## cfl1 – Cofilin-1 in Danio rerio

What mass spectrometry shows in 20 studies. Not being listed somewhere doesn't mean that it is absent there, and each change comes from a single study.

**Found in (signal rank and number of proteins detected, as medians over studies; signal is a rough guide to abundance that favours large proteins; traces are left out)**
- PAC2 cells [rank 15 of 6400 (1 study)]
- endothelial cells [rank 9 of 2000 (1 study)]
- telencephalon [rank 27 of 700 (1 study)]
- larval trunk [rank 110 of 5700 (1 study)]
- embryo [rank 80 of 2700 (4 studies, 41 to 240)]
- medulla oblongata [rank 49 of 580 (1 study)]
- tectum and habenula [rank 58 of 720 (1 study)]
- eye [rank 110 of 1700 (2 studies, 100 to 110)]
- testis [rank 100 of 1100 (1 study)]
- atrium [rank 220 of 5300 (1 study)]
- ventricle [rank 260 of 5000 (1 study)]
- larva [rank 360 of 3700 (2 studies, 300 to 420)]
- sperm [rank 480 of 4700 (1 study)]
- liver [rank 190 of 700 (1 study)]
- heart ventricle [rank 180 of 440 (1 study)]
- heart [rank 310 of 1200 (1 study)]
- heart atrium [rank 310 of 830 (1 study)]

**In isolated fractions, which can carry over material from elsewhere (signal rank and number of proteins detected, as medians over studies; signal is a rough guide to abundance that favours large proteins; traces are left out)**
- lens, cortex [rank 98 of 1600 (1 study)]
- brain, myelin [rank 57 of 480 (1 study)]
- lens, nucleus [rank 120 of 1500 (1 study)]